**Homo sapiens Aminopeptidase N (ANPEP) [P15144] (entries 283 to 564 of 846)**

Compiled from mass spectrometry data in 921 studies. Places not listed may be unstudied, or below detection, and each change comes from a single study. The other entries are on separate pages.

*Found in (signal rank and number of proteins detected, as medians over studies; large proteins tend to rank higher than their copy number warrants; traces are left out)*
  OV231 cells — no. 1200 of 7200 (1 study)
  SNU-387 cells — no. 1100 of 6300 (2 studies, 810 to 1500)
  metastatic tumor — no. 660 of 2100 (1 study)
  LS174T cells — no. 1100 of 6000 (1 study)
  vertebra — no. 1100 of 5700 (1 study)
  iPSC-derived macrophages — no. 990 of 4500 (4 studies, 800 to 1000)
  OV81.2 cells — no. 1200 of 7200 (1 study)
  circulating osteoprogenitor cells — no. 800 of 2900 (1 study)
  cancer-associated fibroblasts — no. 1200 of 6700 (2 studies, 290 to 2200)
  primary hepatocytes — no. 1100 of 4900 (3 studies, 1100 to 1300)
  podocytes — no. 810 of 2900 (1 study)
  glioblastoma cells — no. 1200 of 6400 (3 studies, 150 to 4000)
  Kasumi-1 cells — no. 1100 of 5200 (2 studies, 770 to 1400)
  astrocytes — no. 1000 of 4800 (2 studies, 240 to 1900)
  HLE-B3 cells — no. 1000 of 4600 (1 study)
  dental pulp stem cells — no. 1000 of 4400 (1 study)
  thrombus — no. 540 of 1200 (1 study)
  SW1710 cells — no. 790 of 2500 (1 study)
  embryoid bodies — no. 1500 of 9000 (1 study)
  trigeminal ganglion — no. 750 of 2300 (1 study)
  HEL92.1.7 cells — no. 1200 of 5800 (1 study)
  exocrine pancreas parenchyma — no. 800 of 2500 (1 study)
  carotid artery — no. 760 of 2200 (1 study)
  muscle-tendon tissue — no. 890 of 3000 (1 study)
  pelvis — no. 1200 of 5400 (1 study)
  temporal artery — no. 1100 of 4200 (1 study)
  craniopharyngioma — no. 980 of 3600 (1 study)
  thoracic aorta — no. 1300 of 6800 (1 study)
  HCC1937 cells — no. 1000 of 4100 (1 study)
  adipose tissue mast cells — no. 900 of 3000 (1 study)
  esophagus — no. 1100 of 4600 (4 studies, 35 to 3600)
  myoblasts — no. 860 of 2700 (2 studies, 600 to 1100)
  bone marrow — no. 1000 of 3800 (2 studies, 650 to 1400)
  bronchoalveolar lavage fluid (Homo sapiens with Severe acute respiratory syndrome coronavirus 2) — no. 450 of 720 (1 study)
  AML blasts — no. 1300 of 5800 (2 studies)
  visceral adipose tissue — no. 830 of 2400 (2 studies, 630 to 1000)
  alveolar type 2 epithelial cells — no. 870 of 2600 (1 study)
  Panc 10.05 cells — no. 1300 of 5500 (1 study)
  stool microbiome (microbial community with Homo sapiens) — no. 470 of 720 (1 study)
  peripheral blood mononuclear cells — no. 1400 of 6100 (4 studies, 570 to 1800)
  C-28/I2 cells — no. 1100 of 3800 (1 study)
  meninges — no. 990 of 3100 (1 study)
  mammary epithelial and breast cancer cell lines — no. 1200 of 4300 (1 study)
  CD34+ hematopoietic stem/progenitor cells — no. 1500 of 7000 (1 study)
  THP-1 cells (Homo sapiens with Semliki Forest virus) — no. 1300 of 4900 (1 study)
  pancreatic duct-like organoids — no. 1300 of 5200 (2 studies, 61 to 2500)
  Huh7 cells (Homo sapiens with Severe acute respiratory syndrome coronavirus 2) — no. 1400 of 5900 (2 studies, 740 to 2000)
  colon organoids — no. 1600 of 7500 (1 study)
  pelvis bone marrow — no. 1400 of 5500 (1 study)
  pancreatic islets — no. 1200 of 4700 (3 studies, 160 to 1800)
  head and neck squamous cell carcinoma tumor — no. 1800 of 9200 (1 study)
  cerebrospinal fluid — no. 650 of 1200 (5 studies, 250 to 1100)
  colon mucosa — no. 1100 of 3700 (4 studies, 560 to 1700)
  lentoid bodies — no. 1700 of 8700 (1 study)
  colon submucosa/wall — no. 1000 of 3000 (1 study)
  Caco-2 cells — no. 1200 of 3900 (2 studies, 590 to 1800)
  proximal colon — no. 750 of 1600 (1 study)
  OCI cells — no. 1000 of 2900 (1 study)
  AC16 cells (Homo sapiens with Severe acute respiratory syndrome coronavirus 2) — no. 1300 of 4400 (1 study)
  THP-1 cells — no. 1300 of 4400 (18 studies, middle half 200 to 1800)
  leukocytes — no. 580 of 880 (1 study)
  drain fluid — no. 750 of 1500 (1 study)
  A549 cells (Homo sapiens with Influenza A virus) — no. 1800 of 8600 (3 studies, 1100 to 3600)
  HEL cells — no. 1500 of 5500 (1 study)
  HMEC-1 cells — no. 1100 of 3300 (1 study)
  MRC-5 cells (Homo sapiens with Simian adenovirus Y25 with Severe acute respiratory syndrome coronavirus 2) — no. 1500 of 5900 (1 study)
  A375R cells — no. 1500 of 5600 (1 study)
  dermal interstitial fluid — no. 720 of 1300 (1 study)
  pancreatic tumor — no. 1400 of 5100 (4 studies, 650 to 2300)
  SW1990 cells — no. 1700 of 7000 (1 study)
  decidua — no. 880 of 1900 (1 study)
  vertebra bone marrow — no. 1500 of 5400 (1 study)
  midbrain organoids — no. 1600 of 6300 (1 study)
  IMR-90 cells — no. 1800 of 7500 (1 study)
  appendix — no. 930 of 2000 (1 study)
  MRC-5 cells — no. 1200 of 3500 (3 studies, 310 to 1800)
  TIG-3 cells — no. 1700 of 6700 (1 study)
  embryo — no. 720 of 1200 (1 study)
  gingival crevicular fluid (Homo sapiens with microbial community) — no. 1000 of 2500 (1 study)
  epithelial cells — no. 1100 of 2900 (1 study)
  liver metastasis — no. 1800 of 7000 (1 study)
  subcutaneous adipose tissue — no. 1300 of 3900 (3 studies, 820 to 2400)
  SK-N-SH cells (Homo sapiens with Severe acute respiratory syndrome coronavirus 2) — no. 1500 of 4600 (1 study)
  VL-17A cells — no. 1700 of 6100 (1 study)
  maternal-fetal contact region — no. 760 of 1200 (1 study)
  AML cells — no. 1600 of 5400 (2 studies, 1400 to 1900)
  honeycomb cyst airway — no. 1300 of 3500 (1 study)
  thyroid gland — no. 1400 of 4100 (2 studies, 1000 to 1800)
  colon — no. 1500 of 4400 (7 studies, 180 to 2200)
  adrenal gland — no. 1900 of 6900 (2 studies, 1000 to 2700)
  HFE cells — no. 930 of 1700 (1 study)
  HaCaT cells (Homo sapiens with Human alphaherpesvirus 1) — no. 1900 of 6600 (1 study)
  mobilized peripheral blood CD34+ cells — no. 2100 of 8300 (1 study)
  urinary bladder — no. 1600 of 4600 (1 study)
  SEM cells — no. 2100 of 8100 (1 study)
  stem cell-derived islets — no. 1600 of 4700 (1 study)
  PC-3 and PC-3M cells — no. 1200 of 2600 (1 study)
  Huh-7 Lunet cells — no. 1200 of 2700 (1 study)
  Hep3B2.1-7 cells — no. 1900 of 6600 (1 study)
  LPS141 cells — no. 2200 of 8200 (1 study)
  293T cells — no. 2100 of 7600 (1 study)
  blastocyst — no. 1800 of 5800 (1 study)
  nasal secretions — no. 900 of 1400 (1 study)
  293T cells (Homo sapiens with Severe acute respiratory syndrome coronavirus 2) — no. 2100 of 7600 (1 study)
  CD34+ bone marrow cells — no. 1600 of 4100 (1 study)
  pancreatic cancer cell lines — no. 1500 of 3500 (1 study)
  iPSC-derived astrocytes — no. 2100 of 6900 (2 studies, 1700 to 2600)
  anus — no. 1300 of 2600 (1 study)
  Huh7 cells (Homo sapiens with Dengue virus) — no. 1100 of 1800 (1 study)
  femoral artery — no. 1600 of 3600 (1 study)
  SK-MEL-147 cells — no. 2400 of 8000 (1 study)
  Huh1 cells — no. 2100 of 5900 (2 studies, 1600 to 2600)
  HaCaT cells — no. 2200 of 6600 (1 study)
  intestinal epithelial cell monolayers — no. 2000 of 5500 (1 study)
  blood — no. 1600 of 3400 (1 study)
  leukemic stem/progenitor cells — no. 2400 of 7800 (1 study)
  A549 cells — no. 2400 of 7300 (10 studies, middle half 1700 to 3800)
  BLM cells — no. 2400 of 7700 (1 study)
  BEAS-2B cells — no. 2000 of 5100 (2 studies, 950 to 3100)
  22Rv1 cells — no. 2000 of 5000 (2 studies, 1800 to 2100)
  melanoma tumor — no. 1500 of 2700 (1 study)
  DAOY cells — no. 2200 of 5900 (2 studies, 1800 to 2600)
  cartilage chondrocytes — no. 1600 of 3100 (1 study)
  trophectoderm stem cells — no. 1600 of 3000 (1 study)
  cytotrophoblast progenitor cells — no. 1600 of 2900 (1 study)
  tumor — no. 2300 of 6200 (1 study)
  OVCAR-3 cells — no. 2700 of 8700 (2 studies, 1600 to 3800)
  infrarenal aorta — no. 1400 of 2300 (1 study)
  granulosa cells — no. 1900 of 4000 (4 studies, 530 to 2100)
  lung tumor — no. 1900 of 4100 (4 studies, 1600 to 3600)
  Ishikawa cells — no. 2500 of 6800 (1 study)
  ovarian tumor — no. 2600 of 7300 (3 studies, 1600 to 3600)
  lung — no. 2200 of 5300 (6 studies, 370 to 3100)
  pancreatic stroma — no. 1400 of 2000 (1 study)
  HBEC3-KT cells — no. 2100 of 4600 (1 study)
  pancreatic stellate cells — no. 2100 of 4200 (1 study)
  occipital artery — no. 2100 of 4200 (1 study)
  OCI-AML3 cells — no. 2300 of 5200 (2 studies, 2300 to 2400)
  1321N1 cells — no. 3400 of 11000 (1 study)
  skeletal muscle fibers — no. 1900 of 3200 (1 study)
  pancreatic neuroendocrine neoplasm — no. 2700 of 7000 (1 study)
  U1 cells (Homo sapiens with Human immunodeficiency virus 1) — no. 2700 of 6400 (1 study)
  H1792 cells — no. 1800 of 2900 (1 study)
  CaOV3 cells — no. 2400 of 5000 (1 study)
  iPSC-derived cardiomyocytes — no. 3200 of 8800 (2 studies, 3100 to 3300)
  H1944 cells — no. 1800 of 2700 (1 study)
  transplanted colon organoids — no. 2400 of 4700 (1 study)
  ovarian carcinoma — no. 2400 of 4400 (1 study)
  KGN cells — no. 2300 of 4100 (3 studies, 1300 to 2700)
  iPSC-derived endothelial cells — no. 3000 of 6700 (1 study)
  peripheral blood leukocytes — no. 2300 of 4100 (1 study)
  H1299 cells — no. 3200 of 7500 (2 studies, 1000 to 5300)
  SK-N-SH cells — no. 2100 of 3300 (1 study)
  tonsil — no. 2700 of 5000 (1 study)
  PSN1 cells — no. 3600 of 8900 (1 study)
  colorectal tumor — no. 2700 of 5100 (4 studies, 1800 to 4200)
  nasal epithelium ALI culture (Homo sapiens with Severe acute respiratory syndrome coronavirus 2) — no. 2500 of 4300 (1 study)
  WPMY-1 cells — no. 2100 of 3100 (1 study)
  bone marrow plasma cells — no. 3000 of 5900 (1 study)
  stem cell-derived cardiomyocyte aggregates — no. 2400 of 4000 (1 study)
  nasal epithelium ALI culture — no. 2600 of 4300 (1 study)
  trophectoderm-like cells — no. 3600 of 8600 (1 study)
  oral squamous cell carcinoma — no. 2600 of 4600 (1 study)
  rectal cancer — no. 2500 of 4000 (1 study)
  Ewing sarcoma xenograft tumors (Homo sapiens with Mus musculus) — no. 3000 of 5600 (1 study)
  MOLM-13 cells — no. 3300 of 6600 (2 studies, 2600 to 4000)
  Merkel cell carcinoma xenograft tumor (Homo sapiens with Mus musculus) — no. 4200 of 11000 (1 study)
  Capan-2 cells — no. 2900 of 4900 (1 study)
  Burkitt lymphoma tumor — no. 2900 of 4900 (1 study)
  medulloblastoma tumor — no. 3800 of 8300 (1 study)
  H4 cells — no. 3000 of 5100 (1 study)
  prostate cancer organoids — no. 3600 of 7100 (1 study)
  HCT116 cells — no. 4400 of 11000 (1 study)
  SKOV3-IP1 cells — no. 3400 of 6300 (1 study)
  SKM-1 cells — no. 3300 of 6000 (1 study)
  MV4-11 cells — no. 3900 of 8100 (2 studies, 3300 to 4400)
  medulloblastoma — no. 3800 of 7700 (2 studies)
  cultured cancer cells — no. 3900 of 8300 (1 study)
  heart left ventricle — no. 3600 of 6800 (2 studies, 3300 to 3900)
  N/TERT-1 keratinocytes — no. 3800 of 6900 (1 study)
  A549 cells (Homo sapiens with Influenza B virus) — no. 3400 of 5300 (1 study)
  Huh7 xenograft tumor (Homo sapiens with Mus musculus) — no. 3100 of 4400 (1 study)
  SNU-423 cells — no. 3800 of 6600 (1 study)
  iPSC-derived astrocytes (Homo sapiens with JC polyomavirus) — no. 4100 of 7600 (1 study)
  cancer cell lines — no. 4100 of 6600 (1 study)
  AGS cells — no. 4100 of 6500 (2 studies, 3500 to 4700)
  myocardium — no. 3900 of 6000 (1 study)
  white matter — no. 4300 of 6900 (1 study)
  enteroids — no. 4100 of 6300 (1 study)
  prefrontal cortex — no. 4900 of 8500 (1 study)
  HAP1 cells — no. 4800 of 7800 (2 studies, 4500 to 5000)
  SK-MEL-28 cells — no. 5700 of 11000 (1 study)
  SH-SY5Y cells — no. 5200 of 8400 (3 studies, 3000 to 6000)
  HEK293 cells — no. 6100 of 11000 (1 study)
  SW1463 cells — no. 5700 of 8600 (1 study)
  LS180 cells — no. 6900 of 11000 (1 study)

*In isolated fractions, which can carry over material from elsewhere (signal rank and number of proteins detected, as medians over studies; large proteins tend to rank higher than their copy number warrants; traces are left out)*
  pancreatic stellate cells, cell surface — no. 1 of 1800 (1 study)
  HF-TERT fibroblasts, cell surface (Homo sapiens with human cytomegalovirus) — no. 2 of 1700 (1 study)
  PANC-1 cells, cell surface — no. 3 of 1400 (1 study)
  PANC-1 cells, extracellular vesicles — no. 4 of 2500 (1 study)
  THP-1 cells, cell surface — no. 2 of 540 (1 study)
  monocytes, cell surface — no. 2 of 500 (1 study)
  HFFF-TERT fibroblasts, cell surface — no. 4 of 1900 (2 studies, 3 to 5)
  amniotic fluid, extracellular vesicles — no. 6 of 3400 (3 studies, 2 to 12)
  YTS-1 cells, extracellular vesicles — no. 3 of 410 (1 study)
  KG-1a cells, SMA-resistant membranes — no. 10 of 2700 (1 study)
  endometrial tumor, extracellular vesicles — no. 6 of 900 (1 study)
  MCF10A cells, extracellular vesicles — no. 5 of 620 (3 studies, 5 to 9)
  OVCAR-8 cells, cell surface — no. 8 of 1300 (1 study)
  dermal fibroblasts, extracellular matrix — no. 9 of 1400 (1 study)
  CD14+ monocytes, cell surface — no. 6 of 500 (1 study)
  foreskin fibroblasts, nucleus — no. 19 of 4500 (1 study)
  PC-3 cells, extracellular vesicles — no. 11 of 1000 (3 studies, 7 to 120)
  fibroblasts, organelles — no. 32 of 6700 (1 study)
  fibroblasts, organelles (Homo sapiens with Murine respirovirus) — no. 34 of 6700 (1 study)
  skin fibroblasts, extracellular vesicles — no. 10 of 520 (1 study)
  HL-60 cells, SMA-resistant membranes — no. 17 of 1400 (1 study)
  fibroblasts, mitochondria — no. 23 of 2300 (1 study)
  glomerulus, cellular fraction — no. 23 of 2300 (1 study)
  MCF-12F cells, mitochondria — no. 22 of 2100 (1 study)
  fibroblasts, culture medium — no. 20 of 1300 (1 study)
  HepG2 cells, mitochondria — no. 28 of 1700 (1 study)
  urine, extracellular vesicles — no. 23 of 1100 (11 studies, middle half 5 to 100)
  PNT2 cells, membranes — no. 38 of 3000 (1 study)
  PLB-985 cells, extracellular vesicles (Homo sapiens with Aspergillus fumigatus) — no. 28 of 1500 (1 study)
  kidney tubulointerstitium, cellular fraction — no. 32 of 2000 (1 study)
  virions (Human betaherpesvirus 5 with Homo sapiens) — no. 36 of 2300 (2 studies, 19 to 54)
  PLB-985 cells, extracellular vesicles — no. 30 of 1500 (1 study)
  PANC-1 cells, culture medium — no. 33 of 1600 (3 studies, 15 to 110)
  seminal plasma, extracellular vesicles — no. 40 of 2200 (1 study)
  wastewater, soluble fraction (Homo sapiens with Sus scrofa with Gallus gallus with Bos taurus with Rattus norvegicus with Mus musculus) — no. 21 of 620 (1 study)
  aortic valve, extracellular vesicles — no. 26 of 900 (1 study)
  nasal epithelial cells, mucus — no. 55 of 4000 (1 study)
  SEM cells, cell surface — no. 44 of 2400 (1 study)
  adipocytes, mitochondria — no. 44 of 2000 (1 study)
  dermal fibroblasts, microfibrils — no. 20 of 270 (1 study)
  feces, insoluble pellet (microbial community with Homo sapiens) — no. 7 of 30 (1 study)
  fibroblasts, nucleus — no. 110 of 6600 (1 study)
  fibroblasts, nucleus (Homo sapiens with Murine respirovirus) — no. 110 of 6600 (1 study)
  trophectoderm stem cells, extracellular vesicles — no. 72 of 2300 (1 study)
  carotid atherosclerotic plaque, extracellular vesicles — no. 48 of 980 (2 studies, 37 to 59)
  cardiac progenitor cells, extracellular vesicles — no. 50 of 960 (2 studies, 46 to 55)
  engineered vascular tissue, soluble extract — no. 150 of 8100 (1 study)
  placental mesenchymal stromal cells, extracellular vesicles — no. 57 of 880 (1 study)
  IMR-90 cells, lysosomes — no. 71 of 1300 (1 study)
  dermal fibroblasts, culture medium — no. 76 of 1500 (2 studies, 10 to 140)
  vascular smooth muscle cells, extracellular matrix — no. 45 of 480 (1 study)
  fibroblasts, virions (human cytomegalovirus with Homo sapiens) — no. 43 of 400 (1 study)
  H1650 cells, culture medium — no. 61 of 730 (1 study)
  endothelial cells, extracellular vesicles — no. 76 of 1100 (1 study)
  bronchial epithelial cells, mucus — no. 150 of 4000 (1 study)
  H1975 cells, culture medium — no. 82 of 1200 (1 study)
  umbilical vein endothelial cells, mitochondria — no. 130 of 2900 (1 study)
  vascular smooth muscle cells, extracellular vesicles — no. 120 of 2300 (2 studies, 26 to 220)
  primary NK cells, extracellular vesicles — no. 110 of 1700 (1 study)
  PC-3 cells, membranes — no. 190 of 4600 (1 study)
  saliva, extracellular vesicles — no. 95 of 1100 (1 study)
  adipose-derived mesenchymal stromal cells, culture medium — no. 83 of 870 (4 studies, 55 to 110)
  breast fibroblasts, extracellular vesicles — no. 96 of 1100 (1 study)
  metastatic melanoma tissue, extracellular vesicles — no. 220 of 6000 (1 study)
  3D bone model, culture medium — no. 140 of 2300 (1 study)
  MRC-5 cells, extracellular vesicles — no. 86 of 830 (1 study)
  cerebrospinal fluid, extracellular vesicles — no. 65 of 470 (1 study)
  cerebral cortex, microvessels — no. 240 of 6100 (1 study)
  BJ fibroblasts, protein aggregates — no. 120 of 1500 (1 study)
  stromal vascular fraction, extracellular vesicles — no. 72 of 390 (1 study)
  bronchial epithelial cells, apical secretome — no. 83 of 500 (1 study)
  amniotic fluid, depleted of abundant proteins (Homo sapiens with Human cytomegalovirus) — no. 120 of 960 (1 study)
  colorectal cancer cell lines, culture medium — no. 250 of 4100 (1 study)
  adipocytes, culture medium — no. 160 of 1600 (1 study)
  foreskin fibroblasts, cytoplasm — no. 300 of 5900 (1 study)
  MDA-MB-468 cells, culture medium — no. 200 of 2400 (1 study)
  LNCaP cells, extracellular vesicles — no. 250 of 3800 (1 study)
  H1299 cells, extracellular vesicles — no. 100 of 640 (1 study)
  iPSC-derived astrocytes, extracellular vesicles — no. 240 of 3600 (1 study)
  BV-173 cells, cell surface — no. 210 of 2500 (1 study)
  HS-5 cells, culture medium — no. 180 of 1900 (1 study)
  fibroblasts, mitochondria-enriched membranes — no. 240 of 3100 (1 study)
  Caco-2 cells, extracellular vesicles — no. 180 of 1700 (1 study)
  mesenchymal stem cells, culture medium — no. 140 of 950 (1 study)
  blood plasma, extracellular vesicles (Homo sapiens with Leishmania infantum) — no. 78 of 300 (1 study)
  liver, microsomes — no. 280 of 3800 (1 study)